# Trypanosoma cruzi Sylvio X10 cell culture-derived trypomastigotes compared with epimastigotes (rows 1–272 of 2176)

Cell culture-derived trypomastigotes are the infective, non-dividing forms released from mammalian cells. They are compared here with the dividing epimastigotes of the insect vector. The trypomastigotes were collected from infected rat H9-C2 cardiomyoblast cultures, and the epimastigotes were grown axenically. Both are the TcI strain Sylvio X10.

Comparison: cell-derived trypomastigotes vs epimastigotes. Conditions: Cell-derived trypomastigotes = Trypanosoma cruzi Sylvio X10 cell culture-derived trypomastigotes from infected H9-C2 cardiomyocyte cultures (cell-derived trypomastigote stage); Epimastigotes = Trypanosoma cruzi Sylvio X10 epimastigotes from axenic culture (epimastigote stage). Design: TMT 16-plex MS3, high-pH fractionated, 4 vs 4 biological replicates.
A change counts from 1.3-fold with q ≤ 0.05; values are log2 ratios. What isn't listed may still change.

Of 3391 proteins compared, 1112 were higher and 1064 lower in “Cell-derived trypomastigotes” than in “Epimastigotes”.

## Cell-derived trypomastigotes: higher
gene_name,name,log2_fold_change,same_direction_in
C4B63_93g6,"Putative trans-sialidase, Group II",+7.0,4/4
Tc00.1047053510433.20,"Surface protein TolT, putative",+6.8,4/4
Tc00.1047053506337.80,"Trypomastigote, Alanine, Serine and Valine rich protein (TASV), subfamily A",+6.7,4/4
C4B63_109g65,"Putative trans-sialidase, Group IV",+6.6,4/4
Tc00.1047053504157.130,"Surface protein TolT, putative",+6.2,4/4
Tc00.1047053510919.9,"Trans-sialidase, putative",+6.2,4/4
C4B63_58g229,"Putative trans-sialidase, Group II",+6.1,4/4
C4B63_46g113,"Putative trans-sialidase, Group V",+6.1,4/4
C4B63_5g393,"Putative trans-sialidase, Group V",+6.0,4/4
ECC02_010820,Sialidase domain-containing protein,+5.9,4/4
TCDM_10462,Mucin-associated surface protein (MASP),+5.9,4/4
C4B63_13g14,"Putative trans-sialidase, Group V",+5.8,4/4
C4B63_3g1132,"Putative trans-sialidase, Group I",+5.4,4/4
C3747_78g7,Putative metacaspase,+5.4,4/4
C4B63_121g1,"Putative trans-sialidase, Group V",+5.3,4/4
C4B63_106g50,"Putative trans-sialidase, Group V",+5.2,4/4
C3747_369g10,"Putative trans-sialidase, Group VIII",+5.2,4/4
MOQ_003360,Uncharacterized protein,+5.0,4/4
C4B63_14g126,"Putative trans-sialidase, Group I",+5.0,4/4
TCDM_10631,Trans-sialidase,+5.0,4/4
C4B63_24g287,"Putative trans-sialidase, Group V",+4.9,4/4
C4B63_30g264,Leishmanolysin-like peptidase,+4.9,4/4
C4B63_135g24,"Putative trans-sialidase, Group V",+4.8,4/4
C3747_68g161,Amastigote surface antigen,+4.8,4/4
TCDM_05996,Trans-sialidase,+4.7,4/4
TCDM_10234,Trans-sialidase,+4.7,4/4
C4B63_59g212,Putative mucin TcMUCII,+4.6,4/4
TCDM_08152,Trans-sialidase,+4.6,4/4
C4B63_8g282,"Putative trans-sialidase, Group V",+4.6,4/4
TCDM_07787,Thioredoxin,+4.5,4/4
C4B63_174g6,Putative mucin TcMUCII,+4.5,4/4
C4B63_216g34,Uncharacterized protein,+4.5,4/4
Tc00.1047053509513.10,"Trans-sialidase, putative",+4.5,4/4
Tc00.1047053506637.30,Uncharacterized protein,+4.5,4/4
C3747_363g7,"Putative trans-sialidase, Group II",+4.4,4/4
C4B63_75g84,"Putative trans-sialidase, Group VII",+4.4,4/4
C4B63_455g9,"Putative trans-sialidase, Group VII",+4.4,4/4
ECC02_001593,Sialidase domain-containing protein,+4.3,4/4
C4B63_71g189,"Putative trans-sialidase, Group II",+4.2,4/4
C4B63_197g25,Mucin-associated surface protein (MASP),+4.2,4/4
C4B63_62g102,"Putative trans-sialidase, Group II",+4.2,4/4
TCDM_10060,Sialidase domain-containing protein,+4.1,4/4
C4B63_16g183,Leishmanolysin-like peptidase,+4.1,4/4
Tc00.1047053509793.10,"Kinetoplast DNA-associated protein, putative",+4.1,4/4
C4B63_50g133,"Putative trans-sialidase, Group V",+4.1,4/4
C4B63_52g93,Putative trans-sialidase,+4.0,4/4
TCDM_13030,Trans-sialidase,+4.0,4/4
C4B63_27g34,Mucin-associated surface protein (MASP),+4.0,4/4
C3747_143g655c,Uncharacterized protein,+4.0,4/4
TCDM_10322,Mucin-associated surface protein (MASP),+4.0,4/4
C4B63_21g250,Putative leucine-rich repeat protein,+4.0,4/4
C4B63_8g167,Mucin-associated surface protein (MASP),+4.0,4/4
C4B63_121g43,Putative mucin TcMUCII,+3.9,4/4
C4B63_116g14,Uncharacterized protein,+3.9,4/4
C4B63_17g195,Putative cop-coated vesicle membrane protein p24,+3.9,4/4
C4B63_1g533,Mucin-associated surface protein (MASP),+3.9,4/4
Tc00.1047053503865.60,Uncharacterized protein,+3.9,4/4
C4B63_4g433,EF-hand domain-containing protein,+3.8,4/4
C4B63_4g67,Transmembrane protein,+3.8,4/4
C4B63_34g317,Uncharacterized protein,+3.8,4/4
C4B63_47g125,Putative trans-sialidase,+3.8,4/4
C4B63_38g80,Uncharacterized protein,+3.8,4/4
C4B63_139g13,Mucin-associated surface protein (MASP),+3.8,4/4
Tc00.1047053510187.470,Transmembrane protein,+3.8,4/4
Tc00.1047053505999.70,Uncharacterized protein,+3.8,4/4
Tc00.1047053506213.40,Leucine-rich repeat protein (LRRP),+3.8,4/4
C4B63_7g147,Uncharacterized protein,+3.8,4/4
TCDM_13496,Trans-sialidase,+3.7,4/4
C3747_126g141,Target of rapamycin (TOR) kinase 1,+3.7,4/4
MOQ_000380,"Aspartate aminotransferase, mitochondrial, putative",+3.7,4/4
C4B63_1g44,Uncharacterized protein,+3.6,4/4
C4B63_44g217,J domain-containing protein,+3.6,4/4
C4B63_69g34,"Putative trans-sialidase, Group I",+3.6,4/4
C4B63_11g52,Uncharacterized protein,+3.6,4/4
Tc00.1047053503983.20,"Dihydroxyacetone kinase 1-like, putative",+3.6,4/4
C4B63_22g135,"Putative trans-sialidase, Group V",+3.6,4/4
C4B63_13g191,Uncharacterized protein,+3.6,4/4
C4B63_8g35,Putative dynein heavy chain,+3.5,4/4
TCTS-154,Trans-sialidase,+3.5,4/4
TCDM_03454,Cilia- and flagella-associated protein 206,+3.5,4/4
C4B63_46g39,Putative ABC transporter,+3.5,4/4
C4B63_33g368,Mucin-associated surface protein (MASP),+3.4,4/4
Tc00.1047053511737.50,Leucine-rich repeat protein (LRRP),+3.4,4/4
Tc00.1047053509793.50,Kinetoplast DNA-associated protein,+3.4,4/4
TCDM_09121,Pan3 pseudokinase domain-containing protein,+3.4,4/4
C4B63_5g307,"Putative trans-sialidase, Group V",+3.3,4/4
C4B63_319g2,Uncharacterized protein,+3.3,4/4
Tc00.1047053507167.80,"Trans-sialidase, putative",+3.3,4/4
TCDM_07985,Pitrilysin-like metalloprotease,+3.3,4/4
Tc00.1047053507787.80,Paraflagellar rod component,+3.3,4/4
Tc00.1047053508989.110,Uncharacterized protein,+3.3,4/4
Tc00.1047053510351.120,Nudix hydrolase domain-containing protein,+3.2,4/4
C3747_92g123,Alanine--tRNA ligase,+3.2,4/4
C4B63_8g162,Mucin-associated surface protein (MASP),+3.2,4/4
C4B63_28g99,Transmembrane protein,+3.2,4/4
C4B63_23g72,Uncharacterized protein,+3.2,4/4
TCDM_11487,Neutral sphingomyelinase activation associated factor-like protein,+3.2,4/4
TCDM_03589,D-isomer specific 2-hydroxyacid dehydrogenase-protein,+3.1,4/4
C4B63_29g328,"Putative trans-sialidase, Group VI",+3.1,4/4
TCDM_00443,Uncharacterized protein,+3.1,4/4
TCDM_01445,p1/s1 nuclease,+3.1,4/4
TCDM_13219,Trans-sialidase,+3.1,4/4
C4B63_159g4,"Putative trans-sialidase, Group II",+3.1,4/4
C3747_9g66,Uncharacterized protein,+3.1,4/4
Tc00.1047053507053.30,UfSP1/2/DUB catalytic domain-containing protein,+3.0,4/4
TCDM_05507,Uncharacterized protein,+3.0,4/4
TCDM_04591,Uncharacterized protein,+3.0,4/4
C4B63_2g309,non-specific serine/threonine protein kinase,+3.0,4/4
Tc00.1047053506885.14,Ribosomal protein L37,+3.0,4/4
TCDM_09151,Uncharacterized protein,+3.0,4/4
C4B63_58g111,Vacuolar protein sorting-associated protein 51 homolog,+3.0,4/4
C4B63_10g131,EF-hand domain-containing protein,+3.0,4/4
C4B63_232g21,"Putative trans-sialidase, Group I",+3.0,4/4
C4B63_14g246,Putative microtubule-associated protein,+2.9,4/4
Tc00.1047053509209.10,Protein RER1,+2.9,4/4
MIP,peptidylprolyl isomerase,+2.9,4/4
C4B63_212g16,Uncharacterized protein,+2.9,4/4
C4B63_8g188,Ras-related protein Rab,+2.9,4/4
C4B63_64g186,"Putative trans-sialidase, Group V",+2.9,4/4
MOQ_008458,Paraflagellar rod component,+2.9,4/4
C4B63_19g22,WW domain-containing protein,+2.9,4/4
C4B63_12g388,Uncharacterized protein,+2.9,4/4
MOQ_000828,"Retrotransposon hot spot (RHS) protein, putative",+2.9,4/4
Tc00.1047053511323.60,Uncharacterized protein,+2.9,4/4
C4B63_86g56,Putative glyceraldehyde-3-phosphate dehydrogenase,+2.9,4/4
C4B63_16g161,STAS domain-containing protein,+2.8,4/4
C4B63_37g419,Putative retrotransposon hot spot (RHS) protein,+2.8,4/4
TCDM_02337,Phosphatidic acid phosphatase,+2.8,4/4
C3747_18g194,Putative btb/poz domain containing protein,+2.8,4/4
Tc00.1047053510761.14,"60S ribosomal protein L26, putative",+2.8,4/4
C4B63_95g19,Putative AMP deaminase,+2.8,4/4
Tc00.1047053507915.10,Uncharacterized protein,+2.8,4/4

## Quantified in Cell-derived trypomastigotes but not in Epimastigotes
gene_name,description,replicates_detected
C4B63_14g140,"Putative trans-sialidase, Group I",4/4
MOQ_006773,"Trans-sialidase, putative",4/4
C4B63_53g71,Mucin-associated surface protein (MASP),4/4
C4B63_1g495,Mucin-associated surface protein (MASP),4/4
Tc00.1047053510377.134,"Mucin-associated surface protein (MASP), putative",4/4
C4B63_67g26,"Putative trans-sialidase, Group II",4/4
MOQ_002933,ABC transporter domain-containing protein,4/4
C3747_59g54,"Putative trans-sialidase, Group II",4/4

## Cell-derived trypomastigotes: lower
symbol,protein,log2_fold_change,same_direction_in
C3747_35g244,CSD domain-containing protein,-4.0,4/4
Tc00.1047053510329.190,Uncharacterized protein,-3.8,4/4
C4B63_350g3,Putative glutamamyl carboxypeptidase,-3.8,4/4
C3747_385g6,Uncharacterized protein,-3.8,3/3
K4DJR1,Proline racemase,-3.5,4/4
C4B63_92g106,Phosphatidylinositol-4-phosphate 5-kinase-like protein,-3.4,2/2
C4B63_53g146,Elongation factor 1 beta central acidic region eukaryote domain-containing protein,-3.3,4/4
Tc00.1047053506563.210,"Calpain-like cysteine peptidase, putative",-3.2,4/4
Tc00.1047053508241.149,"Cystathionine beta-synthase, putative",-3.1,2/2
C3747_144g140,Elongation factor 1-alpha,-3.1,4/4
TCDM_08842,Calpain cysteine peptidase,-3.1,4/4
Tc52,Thiol transferase Tc52,-3.1,4/4
Tc00.1047053508461.80,Prostaglandin F2alpha synthase,-3.0,4/4
C3747_252g5,Calreticulin,-3.0,4/4
C3747_120g133,Uncharacterized protein,-3.0,4/4
C4B63_431g2,Putative glutamamyl carboxypeptidase,-2.9,4/4
C3747_1g478,Frag1/DRAM/Sfk1 family,-2.9,4/4
TCDM_07422,Flagellar attachment zone protein 1 conserved domain-containing protein,-2.8,4/4
TCDM_02298,Phytoene synthase,-2.8,4/4
TCDM_05967,Histidine ammonia-lyase,-2.8,4/4
Tc00.1047053508649.5,"Tryparedoxin peroxidase, putative",-2.8,2/2
C4B63_8g189,Putative chaperone DNAJ protein,-2.7,4/4
C3747_228g36,Putative P-type H+-ATPase,-2.7,4/4
C4B63_27g230,Uncharacterized protein,-2.7,4/4
gGAPDH,Glycosomal glyceraldehyde 3-phosphate dehydrogenase,-2.7,2/2
C4B63_24g1258c,Uncharacterized protein,-2.7,4/4
C4B63_20g221,Uncharacterized protein,-2.7,4/4
TCDM_06069,Peptidase M20/M25/M40,-2.6,4/4
C4B63_28g148,Putative DnaJ chaperone protein,-2.6,4/4
Tc00.1047053508811.30,Uncharacterized protein,-2.6,4/4
Tc00.1047053508045.100,Primase C-terminal 2 domain-containing protein,-2.6,4/4
ECC02_008895,Glutamate dehydrogenase,-2.6,4/4
MOQ_008779,"Glutamamyl carboxypeptidase, putative,metallo-peptidase, clan MH, family M18, putative",-2.5,4/4
C4B63_79g1,Putative R27-2 protein,-2.5,4/4
C4B63_104g102,Uncharacterized protein,-2.5,4/4
Q9XY64,p28 protein,-2.5,4/4
A0SZK3,Thiol transferase Tc52,-2.5,4/4
C3747_1g172,Protein kinase A catalytic subunit 3,-2.5,4/4
C3747_20g82,J domain-containing protein,-2.5,3/3
MOQ_006387,Rab-GAP TBC domain-containing protein,-2.5,2/2
A0A2S1JL57,Aldo/keto reductase,-2.5,4/4
C4B63_19g220,Putative calpain-like cysteine peptidase,-2.4,4/4
TCDM_04953,Uncharacterized protein,-2.4,4/4
C4B63_2g185,Prostaglandin F2alpha synthase,-2.4,4/4
TCDM_07522,C2H2-type domain-containing protein,-2.4,4/4
Tc00.1047053510667.120,galactokinase,-2.4,3/3
C4B63_9g387,Uncharacterized protein,-2.4,3/3
C4B63_7g209,DNA/RNA-binding protein Alba-like domain-containing protein,-2.4,4/4
ECC02_004124,Cytochrome b5 heme-binding domain-containing protein,-2.4,4/4
C4B63_2g396,Uncharacterized protein,-2.3,4/4
C4B63_4g487,Methyltransferase type 11 domain-containing protein,-2.3,4/4
C3747_32g278,Putative cytochrome b-domain protein,-2.3,4/4
TCDM_02884,ABC1 protein,-2.3,4/4
C3747_788g8,Putative heat shock protein 70 (Hsp70),-2.3,2/2
C4B63_11g45,Metallocarboxypeptidase 1,-2.3,4/4
C3747_159g77,Opioid growth factor receptor (OGFr) conserved domain-containing protein,-2.3,2/2
TCDM_07956,CHAT domain-containing protein,-2.3,4/4
Tc00.1047053510247.10,"R27-2 protein, putative",-2.3,4/4
ABCG1,ABCG1 protein,-2.3,4/4
TCDM_02352,RNA-binding protein,-2.2,4/4
TCDM_02504,WW domain-containing protein,-2.2,4/4
C4B63_336g5,Putative glutamamyl carboxypeptidase,-2.2,4/4
C4B63_70g572c,Putative cytochrome b5,-2.2,4/4
ECC02_005982,Uncharacterized protein,-2.2,4/4
C4B63_8g500,sphingosine kinase,-2.2,3/3
TCDM_03061,COX assembly mitochondrial protein,-2.2,4/4
C3747_43g125,Nodulin-like domain-containing protein,-2.2,4/4
C4B63_2g152,Chromosome passenger complex (CPC) protein INCENP N terminal,-2.2,4/4
TCDM_07114,Uncharacterized protein,-2.2,2/2
C4B63_4g462,Putative arginase,-2.2,4/4
C4B63_84g25,Putative sterol C-24 reductase,-2.2,4/4
Tc00.1047053506247.30,"RNA editing complex protein MP63, putative",-2.1,4/4
C3747_45g253,Uncharacterized protein,-2.1,4/4
C4B63_22g77,Uncharacterized protein,-2.1,4/4
Tc00.1047053511469.100,3-methyl-2-oxobutanoate dehydrogenase (2-methylpropanoyl-transferring),-2.1,4/4
TCDM_07451,Uncharacterized protein,-2.1,4/4
TCDM_09282,Uncharacterized protein,-2.1,4/4
C3747_22g252,"Translation initiation factor IF-2, mitochondrial",-2.1,4/4
C4B63_8g560,adenine phosphoribosyltransferase,-2.1,3/3
Tc00.1047053506753.150,Rhodanese domain-containing protein,-2.1,4/4
C4B63_80g4,Unconventional myosin,-2.1,4/4
TCDM_04704,Aminotransferase class IV,-2.1,4/4
C4B63_462g10,Putative glutamamyl carboxypeptidase,-2.1,4/4
C4B63_70g48,Putative cystathionine beta-synthase,-2.1,3/3
TCDM_12595,Trans-sialidase,-2.1,4/4
C4B63_35g375,Uncharacterized protein,-2.1,4/4
C4B63_19g28,EXPERA domain-containing protein,-2.1,4/4
TCDM_08446,Protein disulfide isomerase,-2.1,4/4
ECC02_009752,Uncharacterized protein,-2.1,4/4
TCDM_06461,Protein phosphatase 2C,-2.1,4/4
ECC02_012234,Retrotransposon hot spot (RHS) protein,-2.1,4/4
C4B63_51g104,Actyltransferase-like protein,-2.1,4/4
TCDM_06595,Tyrosine aminotransferase,-2.1,4/4
C4B63_2g412,Putative R27-2 protein,-2.0,4/4
C4B63_361g14,Nucleoside 2-deoxyribosyltransferase,-2.0,4/4
C3747_57g66,Putative Mitochondrial ribosomal protein S18,-2.0,4/4
C4B63_16g317,Putative oxidoreductase,-2.0,2/2
Tc00.1047053506247.220,Histidine ammonia-lyase,-2.0,4/4
TCDM_10211,Exonuclease domain-containing protein,-2.0,4/4
ECC02_008166,3-beta hydroxysteroid dehydrogenase/isomerase domain-containing protein,-2.0,4/4
C3747_21g175,Uncharacterized protein,-2.0,4/4
ECC02_012530,Hexosyltransferase,-2.0,4/4
ECC02_006710,Alanine racemase C-terminal domain-containing protein,-2.0,4/4
C4B63_104g57,Hexosyltransferase,-2.0,4/4
C3747_272g3,Uncharacterized protein,-2.0,4/4
TCDM_10749,Retrotransposon hot spot (RHS) protein,-2.0,2/2
C4B63_35g179,Protein tyrosine phosphatase PRL-1,-2.0,4/4
C4B63_208g37,Putative kinetoplast DNA-associated protein,-2.0,4/4
C4B63_19g181,Ribosomal protein L23,-2.0,4/4
C4B63_21g251,Uncharacterized protein,-2.0,4/4
TCDM_08533,Present in the outer mitochondrial membrane proteome 22,-1.9,4/4
C4B63_160g6,Putative poly(A)-specific ribonuclease PARN,-1.9,4/4
C3747_384g6,Protein phosphatase,-1.9,4/4
C4B63_11g40,urocanate hydratase,-1.9,4/4
C3747_161g23,Rhodanese domain-containing protein,-1.9,4/4
ECC02_006724,Uncharacterized protein,-1.9,4/4
C4B63_3g1116,Mitochondrial carrier protein,-1.9,4/4
TCDM_05391,Elongation of fatty acids protein,-1.9,4/4
TCDM_00045,Transmembrane protein,-1.9,4/4
C3747_120g134,Unconventional myosin,-1.9,4/4
TCDM_04768,dihydrolipoyllysine-residue acetyltransferase,-1.9,4/4
TCDM_02494,Serine-palmitoyl-CoA transferase,-1.9,4/4
Tc00.1047053510885.30,Uncharacterized protein,-1.9,4/4
C4B63_39g324,Aminomethyltransferase,-1.9,4/4
C4B63_83g84,Uncharacterized protein,-1.9,4/4
TCDM_02336,Phosphatidic acid phosphatase,-1.9,3/3
C3747_193g74,Putative ABC transporter,-1.9,4/4
TC3_47I12.8,TC3_47I12.8,-1.9,4/4
C3747_14g1823c,Putative 60S acidic ribosomal protein P2,-1.9,4/4
C3747_1g681,Putative pre-rRNA-processing protein PNO1,-1.9,4/4
C3747_229g36,Putative glutamamyl carboxypeptidase,-1.9,4/4
C4B63_14g78,Putative Mechanosensitive ion channel MscS,-1.9,4/4

Surface coat families dominate the increases: many trans-sialidases from several groups, the TolT surface proteins, the TASV protein, mucin-associated surface proteins and a TcMUCII mucin. Several of these are detected only in trypomastigotes. Proline racemase, glutamamyl carboxypeptidases and glycosomal glyceraldehyde-3-phosphate dehydrogenase are lower.